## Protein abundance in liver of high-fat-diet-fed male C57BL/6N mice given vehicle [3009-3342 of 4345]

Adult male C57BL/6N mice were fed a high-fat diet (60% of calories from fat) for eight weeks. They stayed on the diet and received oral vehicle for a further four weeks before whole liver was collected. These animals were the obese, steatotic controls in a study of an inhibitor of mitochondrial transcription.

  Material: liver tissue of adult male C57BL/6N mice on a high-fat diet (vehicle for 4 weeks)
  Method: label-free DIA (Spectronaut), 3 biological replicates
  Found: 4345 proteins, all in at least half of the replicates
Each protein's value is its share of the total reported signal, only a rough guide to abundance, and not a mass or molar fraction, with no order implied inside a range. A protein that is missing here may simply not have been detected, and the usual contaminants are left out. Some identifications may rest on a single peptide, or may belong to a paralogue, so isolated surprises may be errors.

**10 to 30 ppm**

  Abca8b
  Abcd2
  Actbl2
  Ada
  Adck5
  Add3
  Adss2
  Afm
  Ahsa2
  Aif1
  Aifm2
  Akr1b8
  Arpin
  Aspa
  Atp6v1d
  Atpaf2
  Bcl2l1
  Bin1
  Bnip3l
  Brk1
  C1rl
  C5
  Cab39l
  Camk2d
  Capg
  Casp7
  Ccdc93
  Cd44
  Cd5l
  Cd9
  Cdc5l
  Cdkn1b
  Cdkn2aip
  Cfdp1
  Cherp
  Chmp2a
  Ciao1
  Ckap5
  Clec4g
  Cmc2
  Commd6
  Coq5
  Cox7a1
  Cpsf1
  Cradd
  Csnk1d
  Cst3
  Cstf3
  Cul4b
  Dcun1d1
  Ddx3y
  Dennd10
  Dguok
  Dhodh
  Dmac2l
  Dnajb2
  Dnajc1
  Dnajc7
  Dph5
  Dsc2
  Dynlt3
  Efr3a
  Eif4g3
  Eln
  Eng
  Epb41l5
  Exoc3
  Exosc9
  F9
  Fabp7
  Fcsk
  Fhit
  Fip1l1
  Fitm2
  Fkbp15
  Frrs1
  Fxr1
  Gde1
  Glmp
  Gm17949
  Gna13
  Golga2
  Golga7
  Golim4
  Gosr2
  Grb7
  Grsf1
  Gtf2i
  Gypa
  Hax1
  Hbs1l
  Hectd3
  Hnrnph3
  Hspa13
  Hspb1
  Htt
  Ighv1-31
  Ighv3-5
  Ipo9
  Itpr1
  Itsn1
  Ivns1abp
  Kank2
  Kif1b
  Kpna6
  Kti12
  Lamc1
  Lancl2
  Larp4b
  Letmd1
  Lgalsl
  Lman2l
  Lmf2
  Lrrc40
  Lrrfip2
  Lzic
  Man2c1
  Mapkapk2
  Mboat7
  Mif4gd
  Mocs2
  Mon2
  Mrpl23
  Mrpl27
  Mrpl54
  Mrpl55
  Mrpl57
  Mrps14
  Mrps17
  Mrps18c
  Msi2
  Mta2
  Mtnd5
  Mtor
  Mtss1
  Mtus1
  Myo1e
  Nars2
  Nasp
  Nat8f5
  Nbas
  Ncald
  Nckap1
  Ndufaf1
  Nlrx1
  Nmnat1
  Nop2
  Npl
  Nr3c1
  Nt5c2
  Nubp1
  Nubpl
  Nudt9
  Nup35
  Nup98
  Ogfod3
  Orm1
  Osbpl8
  Palld
  Parp1
  Pdcd10
  Pde12
  Pde3b
  Pds5b
  Pex12
  Pex26
  Pf4
  Pfdn5
  Phlda1
  Plcb3
  Plcg1
  Pld4
  Plpp1
  Pmvk
  Pnkp
  Pnn
  Poldip3
  Polr2m
  Ppih
  Ppp1r21
  Ppp1r8
  Ppp2r5e
  Ppp3ca
  Ppp4c
  Ppp4r1
  Ppp6r1
  Prkaa1
  Proc
  Prpf4
  Prpsap2
  Psen1/Psen2
  Psme4
  Pspc1
  Ptcd2
  Ptgs1
  Ptk2b
  Ptpn23
  Ptprc
  Ptprd
  Pxn
  Pygb
  Rab35
  Rabac1
  Rad21
  Ralbp1
  Ranbp10
  Rars2
  Rbks
  Rbm10
  Rdh10
  Reps1
  Retreg3
  Rmnd1
  Rock1
  Rpp25l
  Rps6ka1/Rps6ka3
  Rps6kb2
  Rras2
  Rxra
  Sars2
  Sat2
  Sec24b
  Selenop
  Serpina3n
  Serpinh1
  Setd3
  Sgk2
  Sh3bgrl2
  Sh3glb2
  Sigirr
  Slc25a46
  Slc25a51
  Slc2a9
  Slc31a1
  Slc35b1
  Slc3a2
  Smap1
  Smlr1
  Smpdl3a
  Snf8
  Snw1
  Snx4
  Sod3
  Spta1
  Ssrp1
  Stab2
  Steap3
  Stk24
  Stra6l
  Stub1
  Stx4
  Sult5a1
  Sumo2
  Syvn1
  Szrd1
  Tap1
  Tap2
  Tbc1d17
  Tbc1d9b
  Tfr2
  Thbs1
  Thop1
  Thyn1
  Timm23
  Tlcd1
  Tm9sf1
  Tmem120a
  Tmem186
  Tmem254
  Tmx3
  Tor1a
  Tprkb
  Trappc5
  Trip11
  Trmt10c
  Tsg101
  Tsnax
  Ube2b
  Ube2v2
  Ubp1/Tfcp2
  Usp19
  Usp7
  Vasp
  Xrcc6
  Ythdf1
  Zc3h11a
  Znf326

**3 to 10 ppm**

  Apol9a
  Arfgef2
  Arhgap17
  Ate1
  Cert1
  Chchd10
  Clec2d
  Commd1
  Ctnnbl1
  Dhx36
  Dis3l2
  Elp3
  Fbxo34
  Fgf1
  Gabarapl2
  Gas2
  Gigyf2
  Hexim1
  Itih3
  Kcmf1
  Macf1
  Map7
  Mrps18b
  Nherf2
  Nup43
  Otud4
  Pafah1b3
  Parp12
  Pemt
  Rela
  S100a8
  Saraf
  Slc39a7
  Smim26
  Strn3
  Tbc1d15
  Tcea3
  Tmem126b
  Tmem41b
  Tomm34
  Trim56
  Uap1
  Ubl7
  Usp15
  Wdr5
  Zfand6
  Znrd2